# Golgi associated PDZ and coiled-coil motif containing (GOPC) in Sus scrofa [A0A287A6H2]

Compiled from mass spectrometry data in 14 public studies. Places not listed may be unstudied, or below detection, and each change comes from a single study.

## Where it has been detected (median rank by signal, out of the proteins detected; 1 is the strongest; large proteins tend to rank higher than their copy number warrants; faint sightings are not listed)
anterior pituitary cells [no. 2300 of 6400 (1 study)]
endometrium [no. 2200 of 5100 (1 study)]
ileum [no. 1900 of 3300 (1 study)]
pancreas [no. 2700 of 6500 (2 studies, 2700 to 2800)]
skeletal muscle [no. 1900 of 3000 (1 study)]
pituitary gland [no. 3100 of 6400 (1 study)]
lung [no. 3100 of 6100 (1 study)]
pancreatic ductal organoids [no. 3600 of 8300 (1 study)]
duodenum [no. 2400 of 3500 (1 study)]
right ventricle [no. 2900 of 5000 (1 study)]
left ventricle [no. 2900 of 5000 (1 study)]
right atrium [no. 3000 of 5200 (1 study)]
left atrium [no. 3100 of 5200 (1 study)]
longissimus dorsi muscle [no. 3100 of 5100 (1 study)]
lung [no. 3000 of 4600 (1 study)]
liver [no. 3400 of 5600 (1 study)]
cerebral cortex [no. 3200 of 4600 (1 study)]

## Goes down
6 months vs 0 months old, large-body Lijiang pigs — longissimus dorsi muscle of large-body Lijiang pigs — 2x (n=3)